== rps21, Small ribosomal subunit protein eS21, Xenopus tropicalis ==

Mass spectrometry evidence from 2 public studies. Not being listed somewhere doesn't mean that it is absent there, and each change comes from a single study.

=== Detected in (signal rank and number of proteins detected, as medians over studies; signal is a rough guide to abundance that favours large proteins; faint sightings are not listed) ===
• toe tip with claw — #340 of 2100 (1 study)
• embryo — #320 of 1900 (1 study)
• toe tip — #530 of 2300 (1 study)
• back skin — #800 of 2100 (1 study)

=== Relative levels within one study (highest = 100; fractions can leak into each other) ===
• toe tip with claw 100, toe tip 48, back skin 23

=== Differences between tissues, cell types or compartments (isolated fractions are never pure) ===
• Xenopus tropicalis | clawed inner toe tips vs back skin | 4× higher (n=3)